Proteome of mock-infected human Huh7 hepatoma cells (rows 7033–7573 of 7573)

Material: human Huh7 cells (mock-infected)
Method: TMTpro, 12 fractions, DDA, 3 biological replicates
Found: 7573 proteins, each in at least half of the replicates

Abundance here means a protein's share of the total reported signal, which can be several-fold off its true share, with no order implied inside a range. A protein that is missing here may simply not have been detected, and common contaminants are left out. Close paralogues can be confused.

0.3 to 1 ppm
Symbol	Description
A1BG	Alpha-1B-glycoprotein
ABCA2	ATP-binding cassette sub-family A member 2
ABHD13	Protein ABHD13
ABHD5	1-acylglycerol-3-phosphate O-acyltransferase ABHD5
ADAMTS1	A disintegrin and metalloproteinase with thrombospondin motifs 1
ADCK1	AarF domain-containing protein kinase 1
ADCK2	Uncharacterized aarF domain-containing protein kinase 2
AKT3	RAC-gamma serine/threonine-protein kinase
ALDH1A3	Retinaldehyde dehydrogenase 3
ALDOB	Fructose-bisphosphate aldolase B
ALPP	Alkaline phosphatase, placental type
AMD1	S-adenosylmethionine decarboxylase proenzyme
ANKRD44	Serine/threonine-protein phosphatase 6 regulatory ankyrin repeat subunit B
AP1M2	AP-1 complex subunit mu-2
AP3M2	AP-3 complex subunit mu-2
AP4E1	AP-4 complex subunit epsilon-1
AP4M1	AP-4 complex subunit mu-1
APBA2	Amyloid-beta A4 precursor protein-binding family A member 2
APBA3	Amyloid-beta A4 precursor protein-binding family A member 3
APPBP2	Amyloid protein-binding protein 2
ARFGEF3	Brefeldin A-inhibited guanine nucleotide-exchange protein 3
ARHGEF17	Rho guanine nucleotide exchange factor 17
ARRDC1	Arrestin domain-containing protein 1
ASAP1	Arf-GAP with SH3 domain, ANK repeat and PH domain-containing protein 1
ATP1A3	Sodium/potassium-transporting ATPase subunit alpha-3
AUH	Methylglutaconyl-CoA hydratase, mitochondrial
B4GALT5	Beta-1,4-galactosyltransferase 5
B9D1	B9 domain-containing protein 1
BBS1	BBSome complex member BBS1
BCL11A	BCL11 transcription factor A
BHLHA15	Class A basic helix-loop-helix protein 15
BLTP1	Bridge-like lipid transfer protein family member 1
BNIP3	BCL2/adenovirus E1B 19 kDa protein-interacting protein 3
BTBD1	BTB/POZ domain-containing protein 1
C1orf21	Uncharacterized protein C1orf21
C7orf25	UPF0415 protein C7orf25
CABLES1	CDK5 and ABL1 enzyme substrate 1
CACNA2D2	Voltage-dependent calcium channel subunit alpha-2/delta-2
CAMKV	CaM kinase-like vesicle-associated protein
CBX6	Chromobox protein homolog 6
CCDC106	Coiled-coil domain-containing protein 106
CCDC32	Coiled-coil domain-containing protein 32
CCDC77	Coiled-coil domain-containing protein 77
CCHCR1	Coiled-coil alpha-helical rod protein 1
CCNL1	Cyclin-L1
CCNT2	Cyclin-T2
CCP110	Centriolar coiled-coil protein of 110 kDa
CD109	CD109 antigen
CDIN1	CDAN1-interacting nuclease 1
CDK17	Cyclin-dependent kinase 17
CDK8	Cyclin-dependent kinase 8
CFAP410	Cilia- and flagella-associated protein 410
CHD5	Chromodomain-helicase-DNA-binding protein 5
CHD9	Chromodomain-helicase-DNA-binding protein 9
CHN1	N-chimaerin
CILK1	Serine/threonine-protein kinase ICK
CLK4	Dual specificity protein kinase CLK4
CLSTN3	Calsyntenin-3
COMMD7	COMM domain-containing protein 7
CPAP	Centrosomal P4.1-associated protein
CPTP	Ceramide-1-phosphate transfer protein
CRADD	Death domain-containing protein CRADD
CRIP2	Cysteine-rich protein 2
CRTC1	CREB-regulated transcription coactivator 1
CSGALNACT2	Chondroitin sulfate N-acetylgalactosaminyltransferase 2
CSMD3	CUB and sushi domain-containing protein 3
CSNK1G2	Casein kinase I isoform gamma-2
CYLD	Ubiquitin carboxyl-terminal hydrolase CYLD
CYP2S1	Cytochrome P450 2S1
DAB2IP	Disabled homolog 2-interacting protein
DCAF12	DDB1- and CUL4-associated factor 12
DCDC2	Doublecortin domain-containing protein 2
DDX11L8	Putative ATP-dependent DNA helicase DDX11-like protein 8
DENND1B	DENN domain-containing protein 1B
DENND5B	DENN domain-containing protein 5B
DEPDC1B	DEP domain-containing protein 1B
DGKE	Diacylglycerol kinase epsilon
DLX5	Homeobox protein DLX-5
DOK1	Docking protein 1
DOP1B	Protein DOP1B
DPYD	Dihydropyrimidine dehydrogenase [NADP(+)]
DTWD2	tRNA-uridine aminocarboxypropyltransferase 2
DVL1P1	Putative segment polarity protein dishevelled homolog DVL1P1
DYNC2I2	Cytoplasmic dynein 2 intermediate chain 2
E2F4	Transcription factor E2F4
EFR3B	Protein EFR3 homolog B
EGFL7	Epidermal growth factor-like protein 7
EHD2	EH domain-containing protein 2
EIF1B	Eukaryotic translation initiation factor 1b
ELMO1	Engulfment and cell motility protein 1
ERRFI1	ERBB receptor feedback inhibitor 1
ESPNL	Espin-like protein
ESRRA	Steroid hormone receptor ERR1
EVI5L	EVI5-like protein
EZH1	Histone-lysine N-methyltransferase EZH1
FAM171A1	Protein FAM171A1
FAM171A2	Protein FAM171A2
FAM221A	Protein FAM221A
FAM234B	Protein FAM234B
FBXL15	F-box/LRR-repeat protein 15
FBXO42	F-box only protein 42
FBXW11	F-box/WD repeat-containing protein 11
FBXW9	F-box/WD repeat-containing protein 9
FGF2	Fibroblast growth factor 2
FKTN	Ribitol-5-phosphate transferase FKTN
FRMD4B	FERM domain-containing protein 4B
FSTL1	Follistatin-related protein 1
GALNT13	Polypeptide N-acetylgalactosaminyltransferase 13
GALNT5	Polypeptide N-acetylgalactosaminyltransferase 5
GFPT2	Glutamine--fructose-6-phosphate aminotransferase [isomerizing] 2
GNPDA2	Glucosamine-6-phosphate deaminase 2
GPC1	Glypican-1
GPC4	Glypican-4
GPN2	GPN-loop GTPase 2
GPN3	GPN-loop GTPase 3
H3-4	Histone H3.1t
HDAC8	Histone deacetylase 8
HIVEP1	Zinc finger protein 40
HLA-G	HLA class I histocompatibility antigen, alpha chain G
HOXA11	Homeobox protein Hox-A11
HOXA5	Homeobox protein Hox-A5
HOXD13	Homeobox protein Hox-D13
HPDL	4-hydroxyphenylpyruvate dioxygenase-like protein
HPS3	BLOC-2 complex member HPS3
HRAS	GTPase HRas
HSP90AA4P	Putative heat shock protein HSP 90-alpha A4
ID1	DNA-binding protein inhibitor ID-1
IFI35	Interferon-induced 35 kDa protein
IFIT1	Antiviral innate immune response effector IFIT1
IFNGR1	Interferon gamma receptor 1
IFRD1	Interferon-related developmental regulator 1
IFT57	Intraflagellar transport protein 57 homolog
INO80B	INO80 complex subunit B
INO80D	INO80 complex subunit D
ITGA3	Integrin alpha-3
ITPKC	Inositol-trisphosphate 3-kinase C
KAT14	Cysteine-rich protein 2-binding protein
KCTD1	BTB/POZ domain-containing protein KCTD1
KCTD20	BTB/POZ domain-containing protein KCTD20
KCTD8	BTB/POZ domain-containing protein KCTD8
KDM8	Bifunctional peptidase and arginyl-hydroxylase JMJD5
KDSR	3-ketodihydrosphingosine reductase
KHK	Ketohexokinase
KIAA0586	Protein TALPID3
KLF12	Krueppel-like factor 12
KLHDC10	Kelch domain-containing protein 10
KLHDC8B	Kelch domain-containing protein 8B
KLHL20	Kelch-like protein 20
KLHL25	Kelch-like protein 25
KLHL8	Kelch-like protein 8
KPNA5	Importin subunit alpha-6
KSR1	Kinase suppressor of Ras 1
LAMA1	Laminin subunit alpha-1
LIMCH1	LIM and calponin homology domains-containing protein 1
LMF1	Lipase maturation factor 1
LPCAT2	Lysophosphatidylcholine acyltransferase 2
LRFN3	Leucine-rich repeat and fibronectin type-III domain-containing protein 3
LRIG1	Leucine-rich repeats and immunoglobulin-like domains protein 1
LRP8	Low-density lipoprotein receptor-related protein 8
LRRC28	Leucine-rich repeat-containing protein 28
LTO1	Protein LTO1 homolog
MAF1	Repressor of RNA polymerase III transcription MAF1 homolog
MAN2C1	Alpha-mannosidase 2C1
MAPKAP1	Target of rapamycin complex 2 subunit MAPKAP1
MARCHF7	E3 ubiquitin-protein ligase MARCHF7
MAST2	Microtubule-associated serine/threonine-protein kinase 2
MAST4	Microtubule-associated serine/threonine-protein kinase 4
MAT1A	S-adenosylmethionine synthase isoform type-1
MB21D2	Nucleotidyltransferase MB21D2
MBOAT2	Membrane-bound glycerophospholipid O-acyltransferase 2
MCFD2	Multiple coagulation factor deficiency protein 2
MDGA2	MAM domain-containing glycosylphosphatidylinositol anchor protein 2
MEAK7	MTOR-associated protein MEAK7
MEIS1	Homeobox protein Meis1
MEIS2	Homeobox protein Meis2
MID2	Probable E3 ubiquitin-protein ligase MID2
MKRN3	E3 ubiquitin-protein ligase makorin-3
MLLT11	Protein AF1q
MPHOSPH9	M-phase phosphoprotein 9
MPLKIP	M-phase-specific PLK1-interacting protein
MRC2	C-type mannose receptor 2
MTCL1	Microtubule cross-linking factor 1
MTCL2	Microtubule cross-linking factor 2
MTMR4	Phosphatidylinositol-3,5-bisphosphate 3-phosphatase MTMR4
MYO1F	Unconventional myosin-If
MYRF	Myelin regulatory factor
N4BP3	NEDD4-binding protein 3
NAB1	NGFI-A-binding protein 1
NADK	NAD kinase
NBEAL2	Neurobeachin-like protein 2
NCKAP5L	Nck-associated protein 5-like
NCOA7	Nuclear receptor coactivator 7
NCR3LG1	Natural cytotoxicity triggering receptor 3 ligand 1
NEIL3	Endonuclease 8-like 3
NEK4	Serine/threonine-protein kinase Nek4
NET1	Neuroepithelial cell-transforming gene 1 protein
NOL4L	Nucleolar protein 4-like
NOTCH1	Neurogenic locus notch homolog protein 1
NXT2	NTF2-related export protein 2
OSBPL10	Oxysterol-binding protein-related protein 10
P3H2	Prolyl 3-hydroxylase 2
PALB2	Partner and localizer of BRCA2
PATJ	InaD-like protein
PBX2	Pre-B-cell leukemia transcription factor 2
PCDHGB1	Protocadherin gamma-B1
PCDHGB5	Protocadherin gamma-B5
PCGF5	Polycomb group RING finger protein 5
PCNX3	Pecanex-like protein 3
PDE4D	3',5'-cyclic-AMP phosphodiesterase 4D
PDK2	[Pyruvate dehydrogenase (acetyl-transferring)] kinase isozyme 2, mitochondrial
PDLIM2	PDZ and LIM domain protein 2
PELI1	E3 ubiquitin-protein ligase pellino homolog 1
PFKFB3	6-phosphofructo-2-kinase/fructose-2,6-bisphosphatase 3
PGAP6	Post-GPI attachment to proteins factor 6
PGS1	CDP-diacylglycerol--glycerol-3-phosphate 3-phosphatidyltransferase, mitochondrial
PHF20	PHD finger protein 20
PHYHIPL	Phytanoyl-CoA hydroxylase-interacting protein-like
PIGQ	Phosphatidylinositol N-acetylglucosaminyltransferase subunit Q
PIK3AP1	Phosphoinositide 3-kinase adapter protein 1
PLA2G7	Platelet-activating factor acetylhydrolase
PLCG2	1-phosphatidylinositol 4,5-bisphosphate phosphodiesterase gamma-2
PLEKHG2	Pleckstrin homology domain-containing family G member 2
PLEKHO2	Pleckstrin homology domain-containing family O member 2
PLSCR3	Phospholipid scramblase 3
POC1A	POC1 centriolar protein homolog A
POLR1H	DNA-directed RNA polymerase I subunit RPA12
POLR2D	DNA-directed RNA polymerase II subunit RPB4
POP5	Ribonuclease P/MRP protein subunit POP5
POTEI	POTE ankyrin domain family member I
POTEJ	POTE ankyrin domain family member J
PPP1R13L	RelA-associated inhibitor
PPP1R37	Protein phosphatase 1 regulatory subunit 37
PPP3CC	Serine/threonine-protein phosphatase 2B catalytic subunit gamma isoform
PRDM16	Histone-lysine N-methyltransferase PRDM16
PRKAR1B	cAMP-dependent protein kinase type I-beta regulatory subunit
PRKCH	Protein kinase C eta type
PRKCQ	Protein kinase C theta type
PRNP	Major prion protein
PROSER1	Proline and serine-rich protein 1
PRR14	Proline-rich protein 14
PRR5	Proline-rich protein 5
PSEN2	Presenilin-2
PSMG4	Proteasome assembly chaperone 4
PTPRG	Receptor-type tyrosine-protein phosphatase gamma
PTPRS	Receptor-type tyrosine-protein phosphatase S
PXDN	Peroxidasin homolog
RAB11FIP2	Rab11 family-interacting protein 2
RAB15	Ras-related protein Rab-15
RAB25	Ras-related protein Rab-25
RAB27B	Ras-related protein Rab-27B
RAB38	Ras-related protein Rab-38
RAB3C	Ras-related protein Rab-3C
RAB3IP	Rab-3A-interacting protein
RAB40C	Ras-related protein Rab-40C
RAB6B	Ras-related protein Rab-6B
RAC3	Ras-related C3 botulinum toxin substrate 3
RAD51B	DNA repair protein RAD51 homolog 2
RAPGEF1	Rap guanine nucleotide exchange factor 1
RASA3	Ras GTPase-activating protein 3
RBBP8	DNA endonuclease RBBP8
RERE	Arginine-glutamic acid dipeptide repeats protein
REXO1	RNA exonuclease 1 homolog
RGPD1	RANBP2-like and GRIP domain-containing protein 1
RIPK2	Receptor-interacting serine/threonine-protein kinase 2
RNF139	E3 ubiquitin-protein ligase RNF139
RNFT1	E3 ubiquitin-protein ligase RNFT1
RPS6KA4	Ribosomal protein S6 kinase alpha-4
RPUSD1	RNA pseudouridylate synthase domain-containing protein 1
RRAGD	Ras-related GTP-binding protein D
RTKN2	Rhotekin-2
RUNX1	Runt-related transcription factor 1
SARM1	NAD(+) hydrolase SARM1
SBF2	Myotubularin-related protein 13
SCGB2A1	Mammaglobin-B
SCLT1	Sodium channel and clathrin linker 1
SDCCAG8	Serologically defined colon cancer antigen 8
SDSL	Serine dehydratase-like
SEPTIN3	Neuronal-specific septin-3
SEPTIN5	Septin-5
SERPINB8	Serpin B8
SESN2	Sestrin-2
SESN3	Sestrin-3
SH3GL3	Endophilin-A3
SH3RF1	E3 ubiquitin-protein ligase SH3RF1
SHANK2	SH3 and multiple ankyrin repeat domains protein 2
SHB	SH2 domain-containing adapter protein B
SHROOM1	Protein Shroom1
SIAE	Sialate O-acetylesterase
SIKE1	Suppressor of IKBKE 1
SIX4	Homeobox protein SIX4
SLC26A1	Sulfate anion transporter 1
SLC2A4	Solute carrier family 2, facilitated glucose transporter member 4
SLC36A1	Proton-coupled amino acid transporter 1
SLC44A2	Choline transporter-like protein 2
SLCO1B3	Solute carrier organic anion transporter family member 1B3
SMARCA2	SWI/SNF-related matrix-associated actin-dependent regulator of chromatin subfamily A member 2
SMURF1	E3 ubiquitin-protein ligase SMURF1
SMYD4	Protein-lysine N-methyltransferase SMYD4
SNAP47	Synaptosomal-associated protein 47
SNX19	Sorting nexin-19
SP110	Sp110 nuclear body protein
SP2	Transcription factor Sp2
SP4	Transcription factor Sp4
SPATA20	Spermatogenesis-associated protein 20
SPIRE1	Protein spire homolog 1
SSH3	Protein phosphatase Slingshot homolog 3
STAM2	Signal transducing adapter molecule 2
STAT6	Signal transducer and activator of transcription 6
STEAP3	Metalloreductase STEAP3
STK25	Serine/threonine-protein kinase 25
STK35	Serine/threonine-protein kinase 35
STK38L	Serine/threonine-protein kinase 38-like
STK39	STE20/SPS1-related proline-alanine-rich protein kinase
STK40	Serine/threonine-protein kinase 40
SUSD2	Sushi domain-containing protein 2
TBC1D22A	TBC1 domain family member 22A
TBC1D25	TBC1 domain family member 25
TBCEL	Tubulin-specific chaperone cofactor E-like protein
TCAIM	T-cell activation inhibitor, mitochondrial
TCF7	Transcription factor 7
TECPR2	Tectonin beta-propeller repeat-containing protein 2
TENM2	Teneurin-2
TFDP1	Transcription factor Dp-1
TFDP2	Transcription factor Dp-2
THUMPD2	U6 snRNA (guanine-N(2))-methyltransferase THUMPD2
TIAM1	Rho guanine nucleotide exchange factor TIAM1
TIMM10B	Mitochondrial import inner membrane translocase subunit Tim10 B
TMEM132A	Transmembrane protein 132A
TMEM87B	Transmembrane protein 87B
TMOD2	Tropomodulin-2
TNFAIP1	BTB/POZ domain-containing adapter for CUL3-mediated RhoA degradation protein 2
TNFAIP8	Tumor necrosis factor alpha-induced protein 8
TOP1MT	DNA topoisomerase I, mitochondrial
TPBG	Trophoblast glycoprotein
TRIM13	E3 ubiquitin-protein ligase TRIM13
TRIM3	Tripartite motif-containing protein 3
TRMT44	Probable tRNA (uracil-O(2)-)-methyltransferase
TTC14	Tetratricopeptide repeat protein 14
TTL	Tubulin--tyrosine ligase
TYK2	Non-receptor tyrosine-protein kinase TYK2
UNC93B1	Protein unc-93 homolog B1
USP25	Ubiquitin carboxyl-terminal hydrolase 25
UVSSA	UV-stimulated scaffold protein A
VPS37C	Vacuolar protein sorting-associated protein 37C
VWA1	von Willebrand factor A domain-containing protein 1
WDFY3	WD repeat and FYVE domain-containing protein 3
WDR25	WD repeat-containing protein 25
WDSUB1	WD repeat, SAM and U-box domain-containing protein 1
WHAMM	WASP homolog-associated protein with actin, membranes and microtubules
WLS	Protein wntless homolog
XRCC3	DNA repair protein XRCC3
ZBTB7A	Zinc finger and BTB domain-containing protein 7A
ZFHX4	Zinc finger homeobox protein 4
ZFP37	Zinc finger protein 37 homolog
ZFYVE27	Protrudin
ZFYVE9	Zinc finger FYVE domain-containing protein 9
ZIC2	Zinc finger protein ZIC 2
ZNF131	Zinc finger protein 131
ZNF133	Zinc finger protein 133
ZNF14	Zinc finger protein 14
ZNF141	Zinc finger protein 141
ZNF195	Zinc finger protein 195
ZNF324B	Zinc finger protein 324B
ZNF33A	Zinc finger protein 33A
ZNF362	Zinc finger protein 362
ZNF507	Zinc finger protein 507
ZNF561	Zinc finger protein 561
ZNF580	Zinc finger protein 580
ZNF608	Zinc finger protein 608
ZNF616	Zinc finger protein 616
ZNF623	Zinc finger protein 623
ZNF691	Zinc finger protein 691
ZNF823	Zinc finger protein 823
ZNFX1	NFX1-type zinc finger-containing protein 1
ZNRF2	E3 ubiquitin-protein ligase ZNRF2
ZSCAN2	Zinc finger and SCAN domain-containing protein 2
ZSWIM8	Zinc finger SWIM domain-containing protein 8

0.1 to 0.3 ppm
Gene	Protein name
ABCB4	Phosphatidylcholine translocator ABCB4
ABTB2	Ankyrin repeat and BTB/POZ domain-containing protein 2
ACTL6B	Actin-like protein 6B
ADGRV1	Adhesion G-protein coupled receptor V1
AFF3	AF4/FMR2 family member 3
AGAP1	Arf-GAP with GTPase, ANK repeat and PH domain-containing protein 1
ANXA9	Annexin A9
AP5M1	AP-5 complex subunit mu-1
ARID4A	AT-rich interactive domain-containing protein 4A
ASH1L	Histone-lysine N-methyltransferase ASH1L
ATXN7	Ataxin-7
BAHCC1	BAH and coiled-coil domain-containing protein 1
BICD1	Protein bicaudal D homolog 1
BLOC1S5	Biogenesis of lysosome-related organelles complex 1 subunit 5
BOD1	Biorientation of chromosomes in cell division protein 1
BTRC	F-box/WD repeat-containing protein 1A
CASP10	Caspase-10
CCDC174	Coiled-coil domain-containing protein 174
CDH9	Cadherin-9
CDS1	Phosphatidate cytidylyltransferase 1
CEP162	Centrosomal protein of 162 kDa
CLMN	Calmin
CNOT6	CCR4-NOT transcription complex subunit 6
CNOT6L	CCR4-NOT transcription complex subunit 6-like
COBL	Protein cordon-bleu
CPEB1	Cytoplasmic polyadenylation element-binding protein 1
CTNNA3	Catenin alpha-3
CYRIA	CYFIP-related Rac1 interactor A
DPF1	Zinc finger protein neuro-d4
DPH6	Diphthine--ammonia ligase
DTX2	Probable E3 ubiquitin-protein ligase DTX2
DUSP6	Dual specificity protein phosphatase 6
EFNB2	Ephrin-B2
FAM135A	Protein FAM135A
FBXW5	F-box/WD repeat-containing protein 5
FUOM	Fucose mutarotase
GABARAPL1	Gamma-aminobutyric acid receptor-associated protein-like 1
GLB1L2	Beta-galactosidase-1-like protein 2
HELB	DNA helicase B
HLA-E	HLA class I histocompatibility antigen, alpha chain E
HNF1B	Hepatocyte nuclear factor 1-beta
HOXC9	Homeobox protein Hox-C9
HPCAL4	Hippocalcin-like protein 4
HYI	Putative hydroxypyruvate isomerase
IFT52	Intraflagellar transport protein 52 homolog
ITFG2	KICSTOR complex protein ITFG2
KCTD2	BTB/POZ domain-containing protein KCTD2
KLC3	Kinesin light chain 3
KLF3	Krueppel-like factor 3
KLHL13	Kelch-like protein 13
KLHL5	Kelch-like protein 5
LARP1B	La-related protein 1B
LCMT1	Leucine carboxyl methyltransferase 1
LEF1	Lymphoid enhancer-binding factor 1
LRRC49	Leucine-rich repeat-containing protein 49
MAP3K10	Mitogen-activated protein kinase kinase kinase 10
MIEF2	Mitochondrial dynamics protein MID49
MINDY2	Ubiquitin carboxyl-terminal hydrolase MINDY-2
MNX1	Motor neuron and pancreas homeobox protein 1
MYO10	Unconventional myosin-X
MZT2B	Mitotic-spindle organizing protein 2B
NACC2	Nucleus accumbens-associated protein 2
NBEA	Neurobeachin
NCBP2AS2	Protein NCBP2AS2
NDFIP2	NEDD4 family-interacting protein 2
NPEPL1	Probable aminopeptidase NPEPL1
NPRL3	GATOR1 complex protein NPRL3
ONECUT2	One cut domain family member 2
OSCP1	Protein OSCP1
OTUD3	OTU domain-containing protein 3
PABPC3	Polyadenylate-binding protein 3
PCDHB8	Protocadherin beta-8
PIAS2	E3 SUMO-protein ligase PIAS2
PIP5K1C	Phosphatidylinositol 4-phosphate 5-kinase type-1 gamma
PLEKHH3	Pleckstrin homology domain-containing family H member 3
PNMA8A	Paraneoplastic antigen-like protein 8A
POTEF	POTE ankyrin domain family member F
PPP1R12B	Protein phosphatase 1 regulatory subunit 12B
PPP3R1	Calcineurin subunit B type 1
PRKG1	cGMP-dependent protein kinase 1
PRMT6	Protein arginine N-methyltransferase 6
PROSER3	Proline and serine-rich protein 3
PRR3	Proline-rich protein 3
PSTPIP2	Proline-serine-threonine phosphatase-interacting protein 2
PTPRD	Receptor-type tyrosine-protein phosphatase delta
RADIL	Ras-associating and dilute domain-containing protein
RIGI	Antiviral innate immune response receptor RIG-I
RLIM	E3 ubiquitin-protein ligase RLIM
SAC3D1	SAC3 domain-containing protein 1
SHQ1	Protein SHQ1 homolog
SIRT7	NAD-dependent protein deacetylase sirtuin-7
SLC30A6	Zinc transporter 6
SLC38A6	Solute carrier family 38 member 6
SLC4A10	Sodium-driven chloride bicarbonate exchanger
SMAD1	Mothers against decapentaplegic homolog 1
SNTA1	Alpha-1-syntrophin
SOX4	Transcription factor SOX-4
SPICE1	Spindle and centriole-associated protein 1
SRGAP1	SLIT-ROBO Rho GTPase-activating protein 1
SSH2	Protein phosphatase Slingshot homolog 2
STOML1	Stomatin-like protein 1
SYDE1	Rho GTPase-activating protein SYDE1
TCEAL3	Transcription elongation factor A protein-like 3
TECPR1	Tectonin beta-propeller repeat-containing protein 1
TIGD2	Tigger transposable element-derived protein 2
TMCO6	Transmembrane and coiled-coil domain-containing protein 6
TMEM102	Transmembrane protein 102
TMEM260	Protein O-mannosyl-transferase TMEM260
UBE2E3	Ubiquitin-conjugating enzyme E2 E3
UBL3	Ubiquitin-like protein 3
USP32	Ubiquitin carboxyl-terminal hydrolase 32
USP46	Ubiquitin carboxyl-terminal hydrolase 46
WIPF3	WAS/WASL-interacting protein family member 3
YJU2B	Probable splicing factor YJU2B
ZFX	Zinc finger X-chromosomal protein
ZIC5	Zinc finger protein ZIC 5
ZKSCAN7	Zinc finger protein with KRAB and SCAN domains 7
ZNF184	Zinc finger protein 184
ZNF219	Zinc finger protein 219
ZNF334	Zinc finger protein 334
ZNF431	Zinc finger protein 431
ZNF544	Zinc finger protein 544
ZNF618	Zinc finger protein 618
ZNF696	Zinc finger protein 696
ZNF761	Zinc finger protein 761
ZNF813	Zinc finger protein 813

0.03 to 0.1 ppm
Gene name	Protein
ACAP3	Arf-GAP with coiled-coil, ANK repeat and PH domain-containing protein 3
AGO3	Protein argonaute-3
AP1S2	AP-1 complex subunit sigma-2
ARL6	ADP-ribosylation factor-like protein 6
BRWD3	Bromodomain and WD repeat-containing protein 3
CAMK2B	Calcium/calmodulin-dependent protein kinase type II subunit beta
CAMKK1	Calcium/calmodulin-dependent protein kinase kinase 1
CBLB	E3 ubiquitin-protein ligase CBL-B
CDK14	Cyclin-dependent kinase 14
CDK19	Cyclin-dependent kinase 19
CFB	Complement factor B
CYTH2	Cytohesin-2
ESRP1	Epithelial splicing regulatory protein 1
FANCG	Fanconi anemia group G protein
GARRE1	Granule associated Rac and RHOG effector protein 1
GPRC5A	Retinoic acid-induced protein 3
GSPT2	Eukaryotic peptide chain release factor GTP-binding subunit ERF3B
H1-6	Histone H1t
ITPKB	Inositol-trisphosphate 3-kinase B
KLHL9	Kelch-like protein 9
KMT5C	Histone-lysine N-methyltransferase KMT5C
MYADM	Myeloid-associated differentiation marker
PARP4	Protein mono-ADP-ribosyltransferase PARP4
PCDHB13	Protocadherin beta-13
PIGL	N-acetylglucosaminyl-phosphatidylinositol de-N-acetylase
PNPLA7	Patatin-like phospholipase domain-containing protein 7
POTEKP	Putative beta-actin-like protein 3
SIX5	Homeobox protein SIX5
SLC4A8	Electroneutral sodium bicarbonate exchanger 1
SYK	Tyrosine-protein kinase SYK
TUBG2	Tubulin gamma-2 chain
ZNF532	Zinc finger protein 532

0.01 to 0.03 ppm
Gene	Description
ARMC5	Armadillo repeat-containing protein 5
MAPT	Microtubule-associated protein tau
MYO9A	Unconventional myosin-IXa
MZT2A	Mitotic-spindle organizing protein 2A
STRIP2	Striatin-interacting protein 2
ZNF234	Zinc finger protein 234